Gamma-glutamyl phosphate reductase (proA) in Bacillus subtilis

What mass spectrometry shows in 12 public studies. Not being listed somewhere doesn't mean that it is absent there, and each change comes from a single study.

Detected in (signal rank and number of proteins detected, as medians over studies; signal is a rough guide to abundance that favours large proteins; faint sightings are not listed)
  pellicle biofilm; no. 340 of 2500 (1 study)
  cultured cells; no. 440 of 1600 (9 studies, middle half 330 to 550)
  spores and germinating cells; no. 600 of 1500 (1 study)
  spores; no. 710 of 1800 (1 study)

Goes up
  3% ethanol (60 min) vs untreated — Bacillus subtilis PY79 wild-type cells — 1.5-fold (n=3)
  3% ethanol (60 min) vs untreated, in rsbRA/rsbS stop-codon strain — Bacillus subtilis PY79 cells with stop codons in rsbRA and rsbS and deletion of other stressosome components — 1.5-fold (n=3)